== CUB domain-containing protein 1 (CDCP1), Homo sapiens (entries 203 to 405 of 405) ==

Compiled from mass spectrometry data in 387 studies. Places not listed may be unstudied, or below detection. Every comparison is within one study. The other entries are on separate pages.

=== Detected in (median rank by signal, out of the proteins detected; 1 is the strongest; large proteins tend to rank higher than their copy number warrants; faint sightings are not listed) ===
- transplanted colon organoids; no. 4100 of 6700 (1 study)
- pancreatic tumor; no. 4600 of 8200 (2 studies, 4200 to 5000)
- lung; no. 4700 of 8800 (3 studies, 2300 to 4700)
- 22Rv1 cells; no. 4100 of 6700 (3 studies, 2700 to 4500)
- trophectoderm-like cells; no. 4700 of 8600 (1 study)
- GAMG cells; no. 4100 of 6600 (1 study)
- cardiac endothelial cells; no. 4700 of 8400 (1 study)
- K562 cells; no. 4700 of 8200 (3 studies, 3700 to 5400)
- A549 cells; no. 4500 of 7500 (7 studies, 2900 to 6100)
- A549 cells (Homo sapiens with Severe acute respiratory syndrome coronavirus 2); no. 4000 of 6000 (2 studies, 2800 to 5200)
- liver metastasis; no. 4400 of 7000 (1 study)
- valve interstitial cells; no. 4700 of 7600 (1 study)
- NCI-H1975 cells; no. 4800 of 7900 (1 study)
- pancreas; no. 4400 of 6400 (1 study)
- prostate cancer organoids; no. 4600 of 7100 (1 study)
- IMR-90 cells; no. 4800 of 7500 (1 study)
- lung endothelial cells; no. 5700 of 8500 (1 study)
- embryonic stem cells; no. 5900 of 9000 (1 study)
- NCI-H660 cells; no. 6200 of 9500 (1 study)
- 1321N1 cells; no. 6600 of 11000 (1 study)
- foreskin fibroblasts; no. 6100 of 9000 (1 study)
- SK-MEL-28 cells; no. 7000 of 11000 (1 study)

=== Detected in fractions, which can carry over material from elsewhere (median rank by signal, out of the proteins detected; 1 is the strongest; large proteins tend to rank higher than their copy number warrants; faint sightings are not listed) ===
- PANC-1 cells, cell surface; no. 26 of 1400 (1 study)
- MIA PaCa-2 cells, cell surface; no. 38 of 1300 (1 study)
- trophectoderm stem cells, extracellular vesicles; no. 58 of 2300 (1 study)
- HaCaT cells, cell surface; no. 52 of 1100 (1 study)
- HF-TERT fibroblasts, cell surface (Homo sapiens with human cytomegalovirus); no. 66 of 1700 (1 study)
- pancreatic cancer cell lines, cell surface; no. 96 of 3600 (1 study)
- N/TERT keratinocytes, cell surface; no. 86 of 2800 (1 study)
- PC-3 cells, extracellular vesicles; no. 72 of 1000 (3 studies, 43 to 400)
- HCT116 cells, extracellular vesicles; no. 98 of 1800 (1 study)
- YTS-1 cells, extracellular vesicles; no. 47 of 410 (1 study)
- MDA-MB-231 cells, cell surface; no. 32 of 170 (1 study)
- PANC-1 cells, extracellular vesicles; no. 130 of 2500 (1 study)
- MDA-MB-231 cells, perchloric acid-soluble fraction; no. 70 of 540 (1 study)
- HCT116 cells, membranes; no. 180 of 3100 (2 studies, 92 to 260)
- SW480 cells, extracellular vesicles; no. 130 of 1600 (2 studies, 120 to 140)
- A549 cells, early endosomes (Homo sapiens with Influenza A virus); no. 360 of 7400 (1 study)
- MDA-MB-231 cells, extracellular vesicles; no. 170 of 1500 (6 studies, 73 to 570)
- T24 cells, extracellular matrix; no. 140 of 880 (1 study)
- A549 cells, late endosomes (Homo sapiens with Influenza A virus); no. 410 of 7200 (1 study)
- pancreatic cancer cell lines, culture medium; no. 220 of 1800 (1 study)
- AGS cells, extracellular vesicles (Homo sapiens with Helicobacter pylori); no. 210 of 1600 (1 study)
- MCF10A cells, extracellular vesicles; no. 260 of 2100 (1 study)
- cardiac progenitor cells, extracellular vesicles; no. 220 of 1100 (2 studies, 210 to 220)
- DOK cells, migrasomes; no. 340 of 2300 (1 study)
- AGS cells, extracellular vesicles; no. 280 of 1400 (1 study)
- RKO cells, culture medium; no. 350 of 2200 (1 study)
- RL95-2 cells, extracellular vesicles; no. 300 of 1400 (1 study)
- trophectoderm stem cells, cell surface; no. 270 of 1000 (1 study)
- colorectal cancer organoids, culture medium; no. 520 of 3700 (1 study)
- brain microvascular endothelial cells, extracellular vesicles; no. 330 of 1500 (1 study)
- HCT116 cells, mitochondria; no. 460 of 2700 (1 study)
- brain microvascular endothelial cells, extracellular vesicles (Homo sapiens with Escherichia coli); no. 310 of 1200 (1 study)
- HCT116 cells, nucleus; no. 560 of 3700 (2 studies, 480 to 630)
- PANC-1 cells, culture medium; no. 420 of 1600 (3 studies, 220 to 610)
- PNT2 cells, membranes; no. 640 of 3000 (1 study)
- MDA-MB-231 cells, culture medium; no. 620 of 2700 (1 study)
- HT-29 cells, extracellular vesicles; no. 580 of 2300 (1 study)
- vascular smooth muscle cells, extracellular vesicles; no. 600 of 2300 (2 studies, 180 to 1000)
- RPE1 cells, chromatin; no. 890 of 4600 (1 study)
- iPSC-derived astrocytes, extracellular vesicles (Homo sapiens with JC polyomavirus); no. 810 of 3600 (1 study)
- iPSC-derived astrocytes, extracellular vesicles; no. 820 of 3600 (1 study)
- LS1034 cells, culture medium; no. 1100 of 5700 (1 study)
- MDA-MB-468 cells, culture medium; no. 720 of 2400 (1 study)
- PC-3 cells, membranes; no. 1000 of 4600 (1 study)
- SW480 cells, culture medium; no. 1400 of 5100 (1 study)
- engineered vascular tissue, soluble extract; no. 2100 of 8100 (1 study)
- engineered vascular tissue, ECM-enriched extract (guanidine); no. 2300 of 7800 (1 study)

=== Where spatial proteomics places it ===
- plasma membrane; MRC-5 cells, fibroblasts, SGBS preadipocytes, CFBE41o- cells, A549 cells

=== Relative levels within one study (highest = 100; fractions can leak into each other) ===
- thyroid cancer cells 100, esophagus cancer cell lines 91, pleura cancer cell lines 74, stomach cancer cell lines 73, down to biliary tract cancer cell lines 8
- hCMEC/D3 cells plasma membrane 100, hCMEC/D3 cells crude membranes 63, HBMEC/ciB cells plasma membrane 4, HBMEC/ciB cells crude membranes 4
- BT-549 cells 100, HCC1937 cells 24, HCC1954 cells 24, HCC70 cells 19, down to SK-BR-3 cells 13
- BT-549 cells 100, MDA-MB-231 cells 49, MDA-MB-453 cells 29, MDA-MB-468 cells 27, down to SUM185PE cells 20
- RKO cells 100, HT-29 cells 58, induced pluripotent stem cells 38
- RPMI-7951 cells 100, A375 cells 41, SK-MEL-1 cells 41, SH-4 cells 19, down to G-361 cells 1
- CCRF-SB cells 100, RPMI-8402 cells 9, COG-LL-332h cells 7, MHH-CALL-4 cells 6, down to COG-LL-319h cells 5
- SU.86.86 cells 100, KYSE-270 cells 32, COR-L24 cells 21, TT cells 14
- fractions of trophectoderm stem cells: extracellular vesicles 100, nanovesicles 1, whole 1
- HCT116 cells 100, RPE1 cells 21, HEK293T cells 2, U2OS cells 1
- A431 cells 100, NCI-H1975 cells 53, K562 cells 30, NCI-H2030 cells 23
- AsPC-1 cells 100, HPAC cells 69, PANC-1 cells 51, SW1990 cells 33, down to MIA PaCa-2 cells 18
- NCI-H1975 cells culture medium 100, NCI-H1437 cells culture medium 75, NCI-H23 cells culture medium 27
- astrocytes membranes 100
- CaOV3 cells 100, JHOC-5 cells 100, NIH:OVCAR-3 cells 54, SK-OV-3 cells 44

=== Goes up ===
- BT-549 triple-negative breast cancer cells vs non-tumorigenic MCF-10A cells — human BT-549 breast cancer cells vs human MCF-10A breast epithelial cells — 1.9-fold (n=9)
- ancestral SARS-CoV-2 (7 days) vs UV-inactivated ancestral virus — human Calu-3 lung adenocarcinoma cells — 1.5-fold (n=3)
- ancestral SARS-CoV-2 (7 days) vs not infected — human Calu-3 lung adenocarcinoma cells — 1.5-fold (n=3)
- alpha variant SARS-CoV-2 (7 days) vs not infected — human Calu-3 lung adenocarcinoma cells — 1.8-fold (n=3)
- FBL knockdown vs scrambled control, 96 h — cultured human cells — 1.4-fold (n=3)
- neoplastic parenchyma vs histologically healthy acinar parenchyma — microdissected parenchymal regions of pancreas from pancreatic ductal adenocarcinoma patients — 3-fold (n=9)
- chloroquine vs untreated — human Hap1 cells — 3.9-fold (n=2)
- auranofin vs untreated control — human HCT116 colorectal carcinoma cells — 1.7-fold (n=3)
- auxin-induced UPF1 depletion (18 h) vs DMSO — human HCT116 cells with auxin-inducible degron-tagged UPF1 — 1.5-fold (n=5)
- auxin-induced UPF1 depletion (24 h) vs DMSO — human HCT116 cells with auxin-inducible degron-tagged UPF1 — 1.9-fold (n=4)
- CSC-enriched spheroids in serum-free 3D culture vs adherent parental cells in serum-containing medium — human HCT116 colorectal cancer cells — 2.4-fold (n=3)
- ATP5F1B knockout vs wild type — human HEK293 cells — quantified only in ATP5F1B KO (n=3)
- HCMV infection (72 h) vs mock, in wild-type cells — human HFF-1 foreskin fibroblasts — quantified only in WT HCMV 72h (n=4)
- HCMV infection (48 h) vs mock, in ZAP knockout cells — human HFF-1 foreskin fibroblasts — 1.9-fold (n=4)
- narciclasine (24 h) vs DMSO — human HMC3 microglial cells — 1.6-fold (n=3)
- Torin2 (24 h) vs DMSO — human HMC3 microglial cells — 1.7-fold (n=3)
- PHD2 and GSTP1 double knockout vs control — human HT29 colorectal cancer cells — 1.7-fold (n=3)
- replicative senescent vs proliferative — NP-40-insoluble fraction of human IMR90 lung fibroblasts — 1.6-fold (n=4)
- replicative senescent vs proliferative — NP-40-soluble fraction of human IMR90 lung fibroblasts — 1.5-fold (n=4)
- replicative senescent vs proliferative, both ATP-supplemented — NP-40-soluble fraction of human IMR90 lung fibroblasts — 1.7-fold (n=4)
- replicative senescent vs proliferative — total lysate of human IMR90 lung fibroblasts — 1.5-fold (n=4)
- replicative senescent vs proliferative cells — human IMR90 lung fibroblasts — 1.5-fold (n=4)
- replicative senescence vs proliferative cells — human IMR90 lung fibroblasts — 1.8-fold (n=4)
- replicative senescence vs proliferative — human IMR90 lung fibroblasts — 1.6-fold (n=4)
- day 1 vs day 0 of neuronal differentiation — H9 human embryonic stem cells differentiating into induced neurons by NGN2 induction — 2.7-fold (n=2)
- day 2 vs day 0 of neuronal differentiation — H9 human embryonic stem cells differentiating into induced neurons by NGN2 induction — 1.9-fold (n=2)
- DSCC1 knockout vs parental — chromatin fraction of human iPS cells — 2.5-fold (n=3)
- passage 0 vs day 17 of differentiation — human induced pluripotent stem cells differentiated into keratinocytes in culture — 1.8-fold (n=5)
- erdafitinib-resistant vs parental — human JMSU1 bladder cancer cells — 3.2-fold (n=3)
- CDS2 knockout vs control sgRNA — human K562 leukemia cells — 1.8-fold (n=4)
- ATP6V1E1 knockdown vs non-targeting control — lysosomes isolated by Lyso-IP from human K562 CRISPRi cells (total lysosomal extract) — 2.2-fold (n=3)
- imatinib-resistant ImR vs parental K562, both drug-free — human K562 chronic myeloid leukemia cells and their imatinib-resistant derivative ImR — 1.6-fold (n=4)
- CL1-5 cell line vs CL1-0 cell line — membrane proteins from human lung adenocarcinoma cell lines — 860-fold (n=3)
- squamous cell carcinoma vs adenocarcinoma — early-stage non-small cell lung cancer tumours — 1.4-fold (n=32)
- A-83-01 vs no inhibitor, both with TGFb — human LX2 hepatic stellate cells — 1.9-fold (n=3)
- palbociclib (7 days) vs DMSO, in serum-containing medium — human MDA-MB-231 breast cancer cells — 1.4-fold (n=2)
- radioresistant vs parental (radiosensitive) — human MDA-MB-231 triple-negative breast cancer cells — 2.1-fold (n=3)
- IFN-γ (48 h) vs no IFN-γ, both with negative control siRNA — human NCI-H1944 lung adenocarcinoma cells — 1.3-fold (n=3)
- CDS2 knockout vs control sgRNA — human NCI-H2030 lung cancer cells — 1.7-fold (n=4)
- PRLX-93936 (500 nM, 10 h) vs DMSO — human PANC-1 pancreatic cancer cells — 1.6-fold (n=3)
- PC3 prostate cancer cells vs benign RWPE-1 cells, both in MEM — human PC3 prostate cancer cells vs human RWPE-1 benign prostate epithelial cells — 2.6-fold (n=3)
- palbociclib 6 days vs 2 days — human RPE1 cells arrested in G1 with palbociclib — 1.7-fold (n=3)
- palbociclib alone (enlarged) vs palbociclib plus Torin1 for 6 days — human RPE1 cells arrested in G1 with palbociclib — 2-fold (n=3)
- enlarged cells vs contact-inhibited cells, both in palbociclib for 6 days — human RPE1 cells arrested in G1 with palbociclib — 8.5-fold (n=3)
- hypoxia vs normoxia, both at pH 6.4 — human SW1222 colorectal cancer cells — 2.2-fold (n=3)
- acidic pH 6.4 vs pH 7.4, both in hypoxia — human SW1222 colorectal cancer cells — 2.1-fold (n=3)
- SW620 vs SW480 cells — human SW620 colorectal adenocarcinoma cells vs human SW480 colorectal adenocarcinoma cells — 1.5-fold (n=3)
- 2% DMSO vs N2B27 medium without DMSO — human naive pluripotent stem cells differentiated in 2D culture toward trophectoderm — 1.5-fold
- TA shRNA knockdown vs no knockdown, both with doxycycline for 9 days — human WaGa Merkel cell carcinoma cells — 1.6-fold (n=3)

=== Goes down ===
- 22Rv1 prostate cancer cells vs benign RWPE-1 cells, both in MEM — human 22Rv1 prostate cancer cells vs human RWPE-1 benign prostate epithelial cells — 4.2-fold (n=3)
- SARS-CoV-2 infection vs mock — primary human brain astrocytes cultured from healthy cortical tissue — 1.4-fold (n=3)
- L37AY40A mutant anastellin (30 µM, 24 h) vs untreated — conditioned basal media from primary human coronary artery smooth muscle cells — 2.2-fold (n=3)
- embryoid bodies vs iPSCs — embryoid bodies differentiated from human hi12 iPSCs vs human hi12 induced pluripotent stem cells — 3.4-fold (n=3)
- embryoid body differentiation vs undifferentiated stem cells — embryoid bodies differentiated from human H9 embryonic stem cells vs human H9 embryonic stem cells — 1.5-fold (n=3)
- gefitinib-resistant HCC827/GR vs parental HCC827 — human HCC827 lung adenocarcinoma cells — 12-fold (n=3)
- 14 days on 2D polystyrene vs day 0 — CD34-positive hematopoietic stem cells from mobilized peripheral blood of healthy donors, expanded in vitro — 2.3-fold (n=4)
- elesclomol with CuCl2 vs vehicle (DMSO) — human HT-1080 fibrosarcoma cells — 1.3-fold (n=3)
- Inflachromene (5 days) vs untreated — proliferative early-passage human IMR90 lung fibroblasts — 2.2-fold (n=3)
- day 4 vs day 0 of neuronal differentiation — H9 human embryonic stem cells differentiating into induced neurons by NGN2 induction — 2.1-fold (n=2)
- day 6 vs day 0 of neuronal differentiation — H9 human embryonic stem cells differentiating into induced neurons by NGN2 induction — 5.2-fold (n=2)
- day 8 vs day 0 of neuronal differentiation — H9 human embryonic stem cells differentiating into induced neurons by NGN2 induction — 8.6-fold (n=2)
- day 10 vs day 0 of neuronal differentiation — H9 human embryonic stem cells differentiating into induced neurons by NGN2 induction — 8.8-fold (n=2)
- day 12 vs day 0 of neuronal differentiation — H9 human embryonic stem cells differentiating into induced neurons by NGN2 induction — 9.4-fold (n=2)
- day 7 of neuronal induction vs undifferentiated iPSCs — human iPSC-derived cells carrying doxycycline-inducible NGN2, cultured feeder-free — quantified only in iPSC (n=3)
- day 14 of neuronal induction vs undifferentiated iPSCs — human iPSC-derived cells carrying doxycycline-inducible NGN2, cultured feeder-free — quantified only in iPSC (n=3)
- pro-fibrotic conditions (no bFGF, higher seeding density) vs control (bFGF) — decellularized extracellular matrix deposited by iPSC-derived cardiac fibroblasts — 5.6-fold (n=3)
- day 7 of neuronal differentiation vs undifferentiated iPSCs — human KOLF2.1J iPSCs differentiated into neurons in culture — quantified only in day 0 (n=5)
- day 10 of neuronal differentiation vs undifferentiated iPSCs — human KOLF2.1J iPSCs differentiated into neurons in culture — quantified only in day 0 (n=5)
- day 14 of neuronal differentiation vs undifferentiated iPSCs — human KOLF2.1J iPSCs differentiated into neurons in culture — quantified only in day 0 (n=5)
- day 21 of neuronal differentiation vs undifferentiated iPSCs — human KOLF2.1J iPSCs differentiated into neurons in culture — quantified only in day 0 (n=5)
- day 28 of neuronal differentiation vs undifferentiated iPSCs — human KOLF2.1J iPSCs differentiated into neurons in culture — quantified only in day 0 (n=5)
- hepatocellular carcinoma vs intrahepatic cholangiocarcinoma on normal liver — fresh-frozen tumour tissue from patients with liver or bile duct cancers — 5.7-fold (n=6)
- TGFb vs serum-free medium alone — human LX2 hepatic stellate cells — 1.6-fold (n=3)
- TGF-β1 vs untreated — human LX-2 hepatic stellate cell line lysates — 1.6-fold (n=6)
- day 2 vs day 0 of adipogenic induction, no inhibitor — human mesenchymal stem cells during induced adipogenic differentiation — 2.6-fold (n=3)
- vvDD-IL2 vaccinia virus infection vs mock — human PANC-1 pancreatic carcinoma cells — 1.5-fold (n=4)
- RMC-7977 (168 h) vs DMSO — human PANC-1 pancreatic cancer cells — 1.8-fold (n=3)
- sotorasib (3 days) vs DMSO — human pancreatic ductal adenocarcinoma cells — 3.3-fold (n=3)
- sotorasib (5 days) vs DMSO — human pancreatic ductal adenocarcinoma cells — 3-fold (n=3)
- long-term zinc treatment vs untreated — human PC-3 prostate cancer cells — 4.9-fold (n=3)
- late-stage vs early-stage model — bioprinted 3D vascularized placenta barrier tissue models made from primary human trophoblasts and stroma cells — 1.6-fold (n=3)
- olaparib plus abiraterone (24 h) vs untreated — patient-derived organoids from metastatic prostate cancer (line B110L) — 1.5-fold (n=2)
- KSFM vs MEM culture medium in RWPE-1 cells — human RWPE-1 benign prostate epithelial cells — 1.9-fold (n=3)
- MZ1-resistant vs parental — human SUM159 breast cancer cells — 1.6-fold (n=4)

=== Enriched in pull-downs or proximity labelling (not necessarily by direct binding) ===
- CD9-TurboID vs cytosolic TurboID, 30 min biotin — streptavidin pull-downs of biotinylated proteins from CD9-knockout human A549 lung epithelial cells — quantified only in CD9 uninfected 30 min (n=3)
- CD9-TurboID vs cytosolic TurboID, 60 min biotin — streptavidin pull-downs of biotinylated proteins from CD9-knockout human A549 lung epithelial cells — quantified only in CD9 uninfected 60 min (n=3)
- CD9-TurboID vs cytosolic TurboID, 240 min biotin — streptavidin pull-downs of biotinylated proteins from CD9-knockout human A549 lung epithelial cells — quantified only in CD9 uninfected 240 min (n=3)
- biotinylated glycoproteins vs non-biotinylated background, TECPR2 mutant cells — cell surface of human 293T cells — 470-fold (n=4)
- hydroxylamine-treated vs no-hydroxylamine control, oleic acid-treated cells — acyl-biotin exchange pull-downs from human umbilical vein endothelial cells (HUVEC) — quantified only in OA +HA (n=2)
- Ac4GalNAz-labelled pull-down vs vehicle (DMSO) pull-down — streptavidin pull-downs of newly synthesized extracellular matrix proteins from human NCI-H358 lung carcinoma cells grown in decellularized rat lung scaffolds — 6.7-fold (n=3)
- basolateral biotinylated pull-down vs non-biotinylated background — NeutrAvidin pull-downs from polarized human T84 cell monolayers on transwell inserts — 32-fold (n=4)

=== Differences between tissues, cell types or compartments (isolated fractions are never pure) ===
- P1 subpopulation vs unfractionated bulk sEVs — Homo sapiens cardiac progenitor cells extracellular vesicles — 3.2-fold higher (n=4)
- P1 vs P2 subpopulation — small extracellular vesicles from human cardiac progenitor cell cultures, SEC-separated — 2.6-fold higher (n=4)
- P3 vs P2 subpopulation — small extracellular vesicles from human cardiac progenitor cell cultures, SEC-separated — 2.1-fold lower (n=4)
- cultured fibroblasts vs cultured keratinocytes — Homo sapiens — 3.4-fold lower (n=5)
- exomeres vs extracellular vesicle pellet, 2D culture — conditioned medium of human DiFi colorectal cancer cells — 13-fold lower (n=3)
- supermeres vs extracellular vesicle pellet, 2D culture — conditioned medium of human DiFi colorectal cancer cells — 7.2-fold lower (n=3)
- non-vesicular fraction vs small EVs — conditioned medium of human DiFi colorectal cancer cells grown in a 3D hollow-fiber bioreactor — quantified only in Small EVs (n=4)
- HBMEC/ciB vs hCMEC/D3 plasma membrane — Homo sapiens plasma membrane — 19-fold lower (n=3)
- plasma membrane vs crude membrane in hCMEC/D3 cells — Homo sapiens hCMEC/D3 cells — 1.5-fold higher (n=3)
- immortalized HCMEC/D3 cells vs primary HBMVEC — Homo sapiens — 1.8-fold higher (n=3)
- HCT116 vs HCT15 cells, both with BSA vehicle — Homo sapiens — 2.2-fold higher (n=6)
- HT-29 cells vs iPSCs — Homo sapiens — 1.6-fold higher (n=3)
- ductal organoids vs exocrine tissue — Homo sapiens — quantified only in Ductal organoids (n=2)
- RKO cells vs iPSCs — Homo sapiens — 2.7-fold higher (n=3)
- small extracellular vesicles vs cell lysate — human SW480 colorectal cancer cells — 98-fold higher (n=3)
- large extracellular vesicles vs cell lysate — human SW480 colorectal cancer cells — 81-fold higher (n=3)
- small membrane-bound remnants vs cell lysate — human SW480 colorectal cancer cells — 13-fold higher (n=3)
- small extracellular vesicles vs cell lysate — human SW620 colorectal cancer cells — 250-fold higher (n=3)
- large extracellular vesicles vs cell lysate — human SW620 colorectal cancer cells — 180-fold higher (n=3)
- small membrane-bound remnants vs cell lysate — human SW620 colorectal cancer cells — 34-fold higher (n=3)
- extracellular vesicles vs whole cell lysate — Homo sapiens trophectoderm stem cells — 170-fold higher (n=6)

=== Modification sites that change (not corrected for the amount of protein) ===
- S797 phosphorylation (Q9H5V8): 10% serum (10 min) vs untreated — human BT-474 cells — 10-fold higher (n=4)
- S797 phosphorylation (Q9H5V8): 10% serum (10 min) vs untreated — human cardiac myocytes (HCM) in culture — 7.6-fold higher (n=4)
- S797 phosphorylation (Q9H5V8): 10% serum (10 min) vs untreated — human DLD-1 cells — 7.3-fold higher (n=4)
- S797 phosphorylation (Q9H5V8): cisplatin for 24 h vs untreated, V5-CT45 cells — human OVCAR5 ovarian cancer cells — 1.8-fold higher (n=4)
- Y806 phosphorylation (Q9H5V8): 10% serum (10 min) vs untreated — human DLD-1 cells — 2.1-fold lower (n=4)
- Y806 phosphorylation (Q9H5V8): 10% serum (10 min) vs untreated — human HaCaT cells — 9-fold higher (n=4)